Title: Polar metabolites in non-diseased adult human left ventricular myocardium (second targeted panel)

Samples came from the left ventricular anterior wall of healthy donor hearts that were not transplanted. They were collected before death during surgery and snap-frozen. Aqueous metabolites were extracted with methanol and chloroform and measured with a second targeted multiple-reaction-monitoring panel, run on an amide column.

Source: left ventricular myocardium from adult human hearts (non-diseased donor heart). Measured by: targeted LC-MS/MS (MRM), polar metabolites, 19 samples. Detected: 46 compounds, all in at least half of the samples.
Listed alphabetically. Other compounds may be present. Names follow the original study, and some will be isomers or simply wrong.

2-Hydroxy-2-methylbutyric acid; 2-Hydroxyglutaric acid; 3-Methyl-2-oxobutanoic acid; 3-Phosphoglyceric acid; 4-Aminobenzoic acid; Acetyl-CoA; ADP; Argininosuccinic acid; ATP; Biotin; Cholesterol sulfate; Citraconic acid; Deoxycholic acid; Erythrose 4-phosphate; Fructose 1,6-bisphosphate; Fructose 6-phosphate; Glucose; Glucose 6-phosphate; Glutathione; Glyceraldehyde; Glyceraldehyde 3-phosphate; Guanidoacetic acid; Homocysteic acid; Hydroxyisocaproic acid.
Inosine; Isocitric acid; Kynurenine; Lactic acid; Malonic acid; Malonyl-CoA; Mevalonic acid; N-Acetylalanine; N-Carbamoylaspartic acid; Nicotinamide; Oxaloacetic acid; Phenyllactic acid; Pyroglutamic acid; S-Adenosylhomocysteine; Succinic acid; Taurodeoxycholic acid; Thiamine pyrophosphate; Thymidine; UDP; Uracil; Xanthosine; Xanthurenic acid.

This panel covers energy metabolism: glycolytic intermediates from glucose 6-phosphate to 3-phosphoglyceric acid, lactic acid, citric acid cycle members such as isocitric, succinic and oxaloacetic acids, ATP and ADP, and acetyl-CoA and malonyl-CoA. Deoxycholic and taurodeoxycholic acids are bile acids made in the liver and gut, so they most likely reach the heart through the blood.